**TG 16:0_23:0_18:1**

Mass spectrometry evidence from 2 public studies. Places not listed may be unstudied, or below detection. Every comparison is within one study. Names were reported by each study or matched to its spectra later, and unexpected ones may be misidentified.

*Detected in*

* adrenal gland (Mus musculus): 1 study
* brown adipose tissue (Mus musculus): 1 study
* kidney (Mus musculus): 1 study
* blood serum (Mus musculus): 1 study